## Protein composition of digitonin-solubilised mitochondrial membranes from wild-type mouse heart [1-234 of 2582]

Mitochondria-enriched membranes were prepared from wild-type mouse heart by differential centrifugation, solubilised with the mild detergent digitonin, and separated on a blue-native gel. This keeps respiratory chain complexes and supercomplexes intact. Each gel lane was cut into slices, and the proteins in each slice were identified and quantified by mass spectrometry, an approach called complexome profiling. The wild-type heart is the reference for mice lacking UQCRH, a small 'hinge' subunit of respiratory complex III (ubiquinol–cytochrome c reductase).

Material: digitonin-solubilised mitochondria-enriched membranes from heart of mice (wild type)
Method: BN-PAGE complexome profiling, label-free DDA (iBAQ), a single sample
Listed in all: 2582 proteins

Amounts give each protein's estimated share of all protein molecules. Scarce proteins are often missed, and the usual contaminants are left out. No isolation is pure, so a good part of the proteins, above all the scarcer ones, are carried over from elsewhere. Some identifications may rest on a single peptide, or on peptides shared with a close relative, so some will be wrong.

| gene | name | amount (%) | annotated in |
| --- | --- | --- | --- |
| Mb | Myoglobin | 3.4 | cytoplasm and sarcoplasm |
| Hba-a1 | Alpha globin 1 | 3.3 |  |
| Hbb-bs | Beta-globin | 2.5 |  |
| Cycs | Cytochrome c, somatic | 2.4 | mitochondrion |
| Atp5me | ATP synthase F(0) complex subunit e, mitochondrial | 1.8 | mitochondrion |
| mt-Co3 | Cytochrome c oxidase subunit 3 | 1.8 | mitochondrion |
| Atp5pd | ATP synthase peripheral stalk subunit d, mitochondrial | 1.7 | mitochondrion |
| Cox6c | Cytochrome c oxidase subunit 6C | 1.7 | mitochondrion |
| Ndufa4 | Cytochrome c oxidase subunit NDUFA4 | 1.7 | mitochondrion |
| Mtco2 | Cytochrome c oxidase subunit 2 | 1.6 | mitochondrion |
| Cox4i1 | Cytochrome c oxidase subunit 4 isoform 1, mitochondrial | 1.6 | mitochondrion |
| Vdac1 | Non-selective voltage-gated ion channel VDAC1 | 1.6 | mitochondrion and cell membrane |
| Uqcrc2 | Cytochrome b-c1 complex subunit 2, mitochondrial | 1.4 | mitochondrion |
| Atp5c1 | ATP synthase subunit gamma | 1.4 |  |
| Uqcrc1 | Cytochrome b-c1 complex subunit 1, mitochondrial | 1.3 | mitochondrion |
| Atp5po | ATP synthase peripheral stalk subunit OSCP, mitochondrial | 1.3 | mitochondrion |
| Atp5mf | ATP synthase F(0) complex subunit f, mitochondrial | 1.3 | mitochondrion |
| Uqcrb | Cytochrome b-c1 complex subunit 7 | 1.3 |  |
| Uqcr10 | Cytochrome b-c1 complex subunit 9 | 1.3 | mitochondrion |
| Atp5mk | ATP synthase F(0) complex subunit k, mitochondrial | 1.2 | mitochondrion |
| Atp5mg | ATP synthase F(0) complex subunit g, mitochondrial | 1.2 | mitochondrion |
| Cox7a1 | Cytochrome c oxidase subunit 7A1, mitochondrial | 1.1 |  |
| Mtatp8 | ATP synthase F(0) complex subunit 8 | 1.1 | mitochondrion |
| Cox6a2 | Cytochrome c oxidase subunit 6A2, mitochondrial | 1 | mitochondrion |
| Ckmt2 | Creatine kinase S-type, mitochondrial | 1 | mitochondrion |
| Cyc1 | Cytochrome c1, heme protein, mitochondrial | 0.98 | mitochondrion |
| Ndufb4 | NADH dehydrogenase [ubiquinone] 1 beta subcomplex subunit 4 | 0.98 | mitochondrion |
| Mdh2 | Malate dehydrogenase, mitochondrial | 0.94 | mitochondrion |
| Cox6b1 | Cytochrome c oxidase subunit 6B1 | 0.92 | mitochondrion |
| Atp5f1d | ATP synthase F(1) complex subunit delta, mitochondrial | 0.91 | mitochondrion |
| Atp5pb | ATP synthase peripheral stalk subunit b, mitochondrial | 0.84 | mitochondrion |
| Ndufa8 | NADH dehydrogenase [ubiquinone] 1 alpha subcomplex subunit 8 | 0.79 | mitochondrion |
| Hadha | Trifunctional enzyme subunit alpha, mitochondrial | 0.79 | mitochondrion |
| Idh2 | Isocitrate dehydrogenase [NADP], mitochondrial | 0.78 | mitochondrion |
| Uqcrfs1 | Cytochrome b-c1 complex subunit Rieske, mitochondrial | 0.76 | mitochondrion |
| Hadhb | Trifunctional enzyme subunit beta, mitochondrial | 0.75 | mitochondrion and endoplasmic reticulum |
| Slc25a3 | MCG10343, isoform CRA_b | 0.74 |  |
| Atp2a2 | Sarcoplasmic/endoplasmic reticulum calcium ATPase 2 | 0.74 | endoplasmic reticulum and sarcoplasmic reticulum membrane |
| Ndufa5 | NADH dehydrogenase [ubiquinone] 1 alpha subcomplex subunit 5 | 0.72 | mitochondrion |
| Aco2 | Aconitate hydratase, mitochondrial | 0.71 | mitochondrion |
| Uqcrq | Cytochrome b-c1 complex subunit 8 | 0.7 | mitochondrion |
| Ndufa6 | NADH dehydrogenase [ubiquinone] 1 alpha subcomplex subunit 6 | 0.67 | mitochondrion |
| Sdha | Succinate dehydrogenase [ubiquinone] flavoprotein subunit, mitochondrial | 0.66 | mitochondrion |
| Cox5a | Cytochrome c oxidase subunit 5A, mitochondrial | 0.64 | mitochondrion |
| Ndufv1 | NADH dehydrogenase [ubiquinone] flavoprotein 1, mitochondrial | 0.63 |  |
| Fabp3 | Fatty acid-binding protein, heart | 0.62 | cytoplasm |
| Vdac2 | Non-selective voltage-gated ion channel VDAC2 | 0.61 | mitochondrion and membrane |
| Ndufa12 | NADH dehydrogenase [ubiquinone] 1 alpha subcomplex subunit 12 | 0.61 |  |
| Cs | Citrate synthase, mitochondrial | 0.61 | mitochondrion |
| Ndufa13 | NADH dehydrogenase [ubiquinone] 1 alpha subcomplex subunit 13 | 0.6 | mitochondrion and nucleus |
| Ndufa11 | NADH dehydrogenase [ubiquinone] 1 alpha subcomplex subunit 11 | 0.6 |  |
| Nnt | NAD(P) transhydrogenase, mitochondrial | 0.59 | mitochondrion |
| Acaa2 | 3-ketoacyl-CoA thiolase, mitochondrial | 0.59 | mitochondrion |
| Ndufs3 | NADH dehydrogenase [ubiquinone] iron-sulfur protein 3, mitochondrial | 0.56 | mitochondrion |
| Ndufs1 | NADH-ubiquinone oxidoreductase 75 kDa subunit, mitochondrial | 0.52 | mitochondrion |
| Ckm | Creatine kinase M-type | 0.52 | cytoplasm |
| Ndufa10 | NADH dehydrogenase [ubiquinone] 1 alpha subcomplex subunit 10, mitochondrial | 0.5 | mitochondrion |
| Etfb | Electron transfer flavoprotein subunit beta | 0.5 | mitochondrion |
| Atp5f1e | ATP synthase F(1) complex subunit epsilon, mitochondrial | 0.49 | mitochondrion |
| Gapdh | Glyceraldehyde-3-phosphate dehydrogenase | 0.49 |  |
| Mdh1 | Malate dehydrogenase, cytoplasmic | 0.48 | cytoplasm and cytosol |
| Ndufb1 | NADH dehydrogenase [ubiquinone] 1 beta subcomplex subunit 1 | 0.48 | mitochondrion |
| Ndufc2 | NADH dehydrogenase [ubiquinone] 1 subunit C2 | 0.48 | mitochondrion |
| Got2 | Aspartate aminotransferase, mitochondrial | 0.46 | mitochondrion and cell membrane |
| Ndufs5 | NADH dehydrogenase [ubiquinone] iron-sulfur protein 5 | 0.45 | mitochondrion |
| Ndufb7 | NADH dehydrogenase [ubiquinone] 1 beta subcomplex subunit 7 | 0.45 | mitochondrion |
| Slc25a11 | Mitochondrial 2-oxoglutarate/malate carrier protein | 0.45 | mitochondrion |
| Ndufb5 | NADH dehydrogenase [ubiquinone] 1 beta subcomplex subunit 5, mitochondrial | 0.45 | mitochondrion |
| Ndufa9 | NADH dehydrogenase [ubiquinone] 1 alpha subcomplex subunit 9, mitochondrial | 0.45 |  |
| Acadl | Long-chain-specific acyl-CoA dehydrogenase, mitochondrial | 0.44 |  |
| Ndufb9 | NADH dehydrogenase [ubiquinone] 1 beta subcomplex subunit 9 | 0.42 | mitochondrion |
| Vdac3 | Non-selective voltage-gated ion channel VDAC3 | 0.41 | mitochondrion and membrane |
| Ndufb3 | NADH dehydrogenase [ubiquinone] 1 beta subcomplex subunit 3 | 0.4 | mitochondrion |
| Acadvl | Very long-chain specific acyl-CoA dehydrogenase, mitochondrial | 0.4 | mitochondrion |
| Ndufs2 | NADH dehydrogenase [ubiquinone] iron-sulfur protein 2, mitochondrial | 0.39 | mitochondrion |
| Ndufb10 | NADH dehydrogenase [ubiquinone] 1 beta subcomplex subunit 10 | 0.38 | mitochondrion |
| Ndufs6 | NADH dehydrogenase [ubiquinone] iron-sulfur protein 6, mitochondrial | 0.38 | mitochondrion |
| Mtatp6 | ATP synthase F(0) complex subunit a | 0.37 | mitochondrion |
| Gm11273 | Cytochrome c oxidase subunit 5B, mitochondrial | 0.36 |  |
| Etfa | Electron transfer flavoprotein subunit alpha, mitochondrial | 0.36 | mitochondrion |
| Etfdh | Electron transfer flavoprotein-ubiquinone oxidoreductase, mitochondrial | 0.35 |  |
| Mtco1 | Cytochrome c oxidase subunit 1 | 0.35 | mitochondrion |
| Phb1 | Prohibitin 1 | 0.35 | mitochondrion and nucleus |
| Acsl1 | Long-chain-fatty-acid--CoA ligase 1 | 0.34 | mitochondrion and peroxisome |
| Acadm | Medium-chain specific acyl-CoA dehydrogenase, mitochondrial | 0.34 | mitochondrion |
| Micos13 | MICOS complex subunit MIC13 | 0.33 | mitochondrion |
| Ndufs4 | NADH dehydrogenase [ubiquinone] iron-sulfur protein 4, mitochondrial | 0.33 |  |
| Ldhb | L-lactate dehydrogenase B chain | 0.33 | cytoplasm and mitochondrion |
| Immt | MICOS complex subunit Mic60 | 0.31 | mitochondrion |
| Chchd3 | MICOS complex subunit Mic19 | 0.31 | mitochondrion and cytoplasm |
| Ndufv2 | NADH dehydrogenase [ubiquinone] flavoprotein 2, mitochondrial | 0.3 | mitochondrion |
| Mpc2 | Mitochondrial pyruvate carrier 2 | 0.3 | mitochondrion |
| Pdhb | Pyruvate dehydrogenase E1 component subunit beta, mitochondrial | 0.3 | mitochondrion |
| Sdhb | Succinate dehydrogenase [ubiquinone] iron-sulfur subunit, mitochondrial | 0.28 | mitochondrion |
| Sod2 | Superoxide dismutase [Mn], mitochondrial | 0.27 | mitochondrion |
| Fabp4 | Fatty acid-binding protein, adipocyte | 0.27 | cytoplasm and nucleus |
| Cisd1 | CDGSH iron-sulfur domain-containing protein 1 | 0.27 | mitochondrion |
| Ndufab1 | Acyl carrier protein | 0.26 |  |
| Phb2 | Prohibitin-2 | 0.26 | mitochondrion and cytoplasm |
| Pdha1 | Pyruvate dehydrogenase E1 component subunit alpha, somatic form, mitochondrial | 0.26 | mitochondrion |
| Eno3 | Beta-enolase | 0.25 | cytoplasm |
| Ndufb8 | NADH dehydrogenase [ubiquinone] 1 beta subcomplex subunit 8, mitochondrial | 0.25 | mitochondrion |
| Ndufa3 | NADH dehydrogenase [ubiquinone] 1 alpha subcomplex subunit 3 | 0.25 | mitochondrion |
| Ndufa7 | NADH dehydrogenase [ubiquinone] 1 alpha subcomplex subunit 7 | 0.25 | mitochondrion |
| Dld | Dihydrolipoyl dehydrogenase, mitochondrial | 0.23 | mitochondrion and nucleus |
| Mgst3 | Glutathione S-transferase 3, mitochondrial | 0.23 | mitochondrion |
| Ogdh | 2-oxoglutarate dehydrogenase complex component E1 | 0.23 | mitochondrion and nucleus |
| Hadh | Hydroxyacyl-coenzyme A dehydrogenase, mitochondrial | 0.23 | mitochondrion and nucleus |
| Slc25a5 | ADP/ATP translocase 2 | 0.23 | mitochondrion and membrane |
| Cox6a1 | Cytochrome c oxidase subunit 6A, mitochondrial | 0.23 |  |
| Ndufb11 | NADH dehydrogenase [ubiquinone] 1 beta subcomplex subunit 11, mitochondrial | 0.23 | mitochondrion |
| Cox7c | Cytochrome c oxidase subunit 7C, mitochondrial | 0.22 | mitochondrion |
| Slc25a12 | Electrogenic aspartate/glutamate antiporter SLC25A12, mitochondrial | 0.22 | mitochondrion |
| Ndufa2 | NADH dehydrogenase [ubiquinone] 1 alpha subcomplex subunit 2 | 0.22 | mitochondrion |
| Cpt1b | Carnitine O-palmitoyltransferase 1, muscle isoform | 0.21 | mitochondrion |
| Sdhc | Succinate dehydrogenase cytochrome b560 subunit, mitochondrial | 0.21 | mitochondrion |
| Apoo | MICOS complex subunit Mic26 | 0.21 | mitochondrion and endoplasmic reticulum |
| Got1 | Aspartate aminotransferase, cytoplasmic | 0.21 | cytoplasm |
| Casq2 | Calsequestrin-2 | 0.2 | sarcoplasmic reticulum lumen |
| Idh3a | Isocitrate dehydrogenase | 0.19 |  |
| Ndufb6 | NADH dehydrogenase [ubiquinone] 1 beta subcomplex subunit 6 | 0.18 | mitochondrion |
| Mtnd1 | NADH-ubiquinone oxidoreductase chain 1 | 0.18 | mitochondrion |
| Tnnt2 | Troponin T, cardiac muscle | 0.18 |  |
| Eci1 | Enoyl-CoA delta isomerase 1, mitochondrial | 0.18 | mitochondrion |
| Acot13 | Acyl-coenzyme A thioesterase 13 | 0.18 | cytoplasm and cytosol |
| Mtnd5 | NADH-ubiquinone oxidoreductase chain 5 | 0.17 | mitochondrion |
| Hspd1 | 60 kDa heat shock protein, mitochondrial | 0.17 | mitochondrion |
| Dlat | Dihydrolipoyllysine-residue acetyltransferase component of pyruvate dehydrogenase complex, mitochondrial | 0.17 | mitochondrion |
| Ndufs7 | NADH dehydrogenase [ubiquinone] iron-sulfur protein 7, mitochondrial | 0.16 | mitochondrion |
| Ndufb2 | NADH dehydrogenase [ubiquinone] 1 beta subcomplex subunit 2, mitochondrial | 0.15 | mitochondrion |
| Srl | Sarcalumenin | 0.15 | sarcoplasmic reticulum lumen and sarcoplasmic reticulum membrane |
| Sdhd | Succinate dehydrogenase [ubiquinone] cytochrome b small subunit, mitochondrial | 0.15 | mitochondrion |
| Cpt2 | Carnitine O-palmitoyltransferase 2, mitochondrial | 0.14 | mitochondrion |
| Aldoa | Fructose-bisphosphate aldolase A | 0.14 | cytoplasm and myofibril |
| mt-Nd3 | NADH-ubiquinone oxidoreductase chain 3 | 0.14 | mitochondrion |
| Acat1 | Acetyl-CoA acetyltransferase, mitochondrial | 0.14 | mitochondrion |
| Nipsnap2 | Glioblastoma amplified sequence | 0.14 |  |
| Idh3g | Isocitrate dehydrogenase [NAD] subunit gamma 1, mitochondrial | 0.14 | mitochondrion |
| Fh | Fumarate hydratase, mitochondrial | 0.14 | mitochondrion and cytoplasm |
| Myl3 | Myosin light chain 3 | 0.14 |  |
| Ndufs8 | NADH dehydrogenase [ubiquinone] iron-sulfur protein 8, mitochondrial | 0.13 | mitochondrion |
| Cox7a2 | Cytochrome c oxidase subunit 7A2, mitochondrial | 0.13 | mitochondrion |
| Cd36 | Platelet glycoprotein 4 | 0.13 | cell membrane and apical cell membrane |
| Ldha | L-lactate dehydrogenase | 0.13 |  |
| Dlst | Dihydrolipoyllysine-residue succinyltransferase component of 2-oxoglutarate dehydrogenase complex, mitochondrial | 0.13 | mitochondrion and nucleus |
| Cryab | Alpha-crystallin B chain | 0.13 | cytoplasm and cytosol |
| Sucla2 | Succinate--CoA ligase [ADP-forming] subunit beta, mitochondrial | 0.13 | mitochondrion |
| Ech1 | Delta(3,5)-Delta(2,4)-dienoyl-CoA isomerase, mitochondrial | 0.13 | mitochondrion and peroxisome |
| 2010107E04Rik | RIKEN cDNA 2010107E04 gene | 0.12 |  |
| Echs1 | Enoyl-CoA hydratase, mitochondrial | 0.12 | mitochondrion |
| Pgam2 | Phosphoglycerate mutase 2 | 0.12 |  |
| Ndufa1 | NADH dehydrogenase [ubiquinone] 1 alpha subcomplex subunit 1 | 0.12 | mitochondrion |
| Mtch2 | Mitochondrial carrier homolog 2 | 0.12 | mitochondrion |
| Tnni3 | Troponin I, cardiac muscle | 0.12 |  |
| Mt-Cyb | Cytochrome b | 0.12 | mitochondrion |
| Uqcrh | Cytochrome b-c1 complex subunit 6, mitochondrial | 0.12 | mitochondrion |
| Tpi1 | Triosephosphate isomerase | 0.12 | cytoplasm |
| Hspe1 | 10 kDa heat shock protein, mitochondrial | 0.11 | mitochondrion |
| Idh3b | Isocitrate dehydrogenase | 0.11 |  |
| Pkm | Pyruvate kinase PKM | 0.11 | cytoplasm and nucleus |
| Suclg1 | Succinate--CoA ligase [ADP/GDP-forming] subunit alpha, mitochondrial | 0.11 | mitochondrion |
| Mtnd4 | NADH-ubiquinone oxidoreductase chain 4 | 0.11 | mitochondrion |
| Gm20390 | Nucleoside diphosphate kinase | 0.11 |  |
| Prdx3 | Thioredoxin-dependent peroxide reductase, mitochondrial | 0.1 | mitochondrion and cytoplasm |
| Coq9 | Ubiquinone biosynthesis protein COQ9, mitochondrial | 0.1 |  |
| Slc25a13 | Electrogenic aspartate/glutamate antiporter SLC25A13, mitochondrial | 0.1 | mitochondrion |
| Csrp3 | Cysteine and glycine-rich protein 3 | 0.1 | nucleus and cytoplasm |
| Slc25a20 | Mitochondrial carnitine/acylcarnitine carrier protein | 0.1 | mitochondrion |
| Ak1 | Adenylate kinase isoenzyme 1 | 0.099 | cytoplasm |
| Samm50 | Sorting and assembly machinery component 50 homolog | 0.093 | mitochondrion and cytoplasm |
| Kgd4 | Alpha-ketoglutarate dehydrogenase component 4 | 0.091 | mitochondrion |
| Fam162a | Protein FAM162A | 0.091 | mitochondrion |
| Oxct1 | Succinyl-CoA:3-ketoacid coenzyme A transferase 1, mitochondrial | 0.09 | mitochondrion |
| Acads | Short-chain specific acyl-CoA dehydrogenase, mitochondrial | 0.089 | mitochondrion |
| Atp1b1 | Sodium/potassium-transporting ATPase subunit beta-1 | 0.088 | cell membrane and apical cell membrane |
| Atp1a1 | Sodium/potassium-transporting ATPase subunit alpha-1 | 0.085 | cell membrane and basolateral cell membrane |
| Aifm1 | Apoptosis-inducing factor 1, mitochondrial | 0.084 | mitochondrion and cytoplasm |
| Atp5pf | ATP synthase peripheral stalk subunit F6, mitochondrial | 0.081 | mitochondrion |
| Gatd3 | Glutamine amidotransferase-like class 1 domain-containing protein 3, mitochondrial | 0.081 | mitochondrion |
| Pgk1 | Phosphoglycerate kinase 1 | 0.079 | cytoplasm and cytosol |
| Hspa9 | Stress-70 protein, mitochondrial | 0.078 | mitochondrion and nucleus |
| Ndrg2 | Protein NDRG2 | 0.077 | cytoplasm and perinuclear region |
| Myl2 | Myosin regulatory light chain 2, ventricular/cardiac muscle isoform | 0.075 | cytoplasm and myofibril |
| Mtx2 | Metaxin-2 | 0.074 | mitochondrion |
| Tufm | Elongation factor Tu, mitochondrial | 0.073 | mitochondrion |
| Mtfp1 | Mitochondrial fission process protein 1 | 0.07 | mitochondrion |
| Pygm | Glycogen phosphorylase, muscle form | 0.07 |  |
| Crip2 | Cysteine-rich protein 2 | 0.07 |  |
| Mpc1 | Mitochondrial pyruvate carrier 1 | 0.07 | mitochondrion |
| Hsd17b10 | 17beta-hydroxysteroid dehydrogenase type 10/short chain L-3-hydroxyacyl-CoA dehydrogenase | 0.069 |  |
| Apool | MICOS complex subunit Mic27 | 0.066 | mitochondrion |
| Tpm1 | Tropomyosin alpha-1 chain | 0.065 | cytoplasm and cytoskeleton |
| Hsp90ab1 | Heat shock protein HSP 90-beta | 0.063 | cytoplasm and melanosome |
| Cox20 | Cytochrome c oxidase assembly protein COX20, mitochondrial | 0.063 | mitochondrion |
| Ivd | Isovaleryl-CoA dehydrogenase, mitochondrial | 0.062 | mitochondrion |
| Decr1 | 2,4-dienoyl-CoA reductase [(3E)-enoyl-CoA-producing], mitochondrial | 0.062 | mitochondrion |
| Aldh2 | Aldehyde dehydrogenase, mitochondrial | 0.061 | mitochondrion |
| Apoa1 | Apolipoprotein A-I | 0.061 | secreted |
| Hspa5 | Endoplasmic reticulum chaperone BiP | 0.06 | endoplasmic reticulum and melanosome |
| Tuba1b | Tubulin alpha-1B chain | 0.059 | cytoplasm and cytoskeleton |
| Pebp1 | Phosphatidylethanolamine-binding protein 1 | 0.059 | cytoplasm |
| Bsg | Basigin | 0.058 |  |
| Fxyd1 | Phospholemman | 0.058 |  |
| Tubb4b | Tubulin beta-4B chain | 0.058 | cytoplasm and cytoskeleton |
| Serpina1c | Alpha-1-antitrypsin 1-3 | 0.057 |  |
| Hk1 | Hexokinase 1, isoform CRA_f | 0.056 |  |
| Ywhae | 14-3-3 protein epsilon | 0.056 | nucleus and cytoplasm |
| Higd1a | HIG1 domain family member 1A, mitochondrial | 0.053 |  |
| Ppia | Peptidyl-prolyl cis-trans isomerase A | 0.053 | cytoplasm and secreted |
| Acot2 | Acyl-coenzyme A thioesterase 2, mitochondrial | 0.052 | mitochondrion |
| Prdx1 | Peroxiredoxin-1 | 0.051 | cytoplasm |
| Tf | Serotransferrin | 0.05 | secreted |
| Eno1 | Alpha-enolase | 0.047 | cytoplasm and cell membrane |
| Anxa6 | Annexin A6 | 0.047 | cytoplasm and melanosome |
| Hspa8 | Heat shock cognate 71 kDa protein | 0.046 | cytoplasm and melanosome |
| Cyb5b | Cytochrome b5 type B | 0.044 | mitochondrion |
| Serpina3k | Serine (or cysteine) peptidase inhibitor, clade A, member 3K | 0.042 |  |
| Hspb6 | Heat shock protein beta-6 | 0.042 | cytoplasm and nucleus |
| Tmem14c | Transmembrane protein 14C | 0.041 | mitochondrion |
| Sod1 | Superoxide dismutase [Cu-Zn] | 0.041 | cytoplasm and nucleus |
| Akr1b1 | Aldo-keto reductase family 1 member B1 | 0.041 | cytoplasm |
| Arf5 | ADP-ribosylation factor 5 | 0.039 | Golgi and cytoplasm |
| Bcl2l13 | Bcl-2-like protein 13 | 0.039 | mitochondrion |
| Pfkm | ATP-dependent 6-phosphofructokinase, muscle type | 0.039 | cytoplasm and cell projection |
| Gstm1 | Glutathione S-transferase Mu 1 | 0.039 | cytoplasm |
| Pln | Phospholamban | 0.038 | endoplasmic reticulum and sarcoplasmic reticulum membrane |
| Rpl18 | Large ribosomal subunit protein eL18 | 0.036 | cytoplasm and cytosol |
| Reep5 | Receptor expression-enhancing protein | 0.035 |  |
| Gsto1 | Glutathione S-transferase omega-1 | 0.035 | cytoplasm and cytosol |
| Pdhx | Pyruvate dehydrogenase protein X component, mitochondrial | 0.034 | mitochondrion |
| Trim72 | Tripartite motif-containing protein 72 | 0.034 | cell membrane and sarcolemma |
| Tomm40 | Mitochondrial import receptor subunit TOM40 homolog | 0.034 | mitochondrion |
| Acss1 | Acetyl-coenzyme A synthetase 2-like, mitochondrial | 0.033 | mitochondrion |
| Crat | Carnitine O-acetyltransferase | 0.033 |  |

Subunits of the oxidative phosphorylation machinery rank near the top. These include small cytochrome c oxidase subunits such as COX6C, COX4I1 and NDUFA4, F0 stalk subunits of ATP synthase, and the complex III core proteins UQCRC1 and UQCRC2, alongside cytochrome c itself. Striated-muscle proteins such as myoglobin, mitochondrial creatine kinase (CKMT2), heart fatty acid-binding protein and SERCA2 are also prominent. Alpha and beta globin most likely come from blood retained in the tissue of this crude membrane preparation.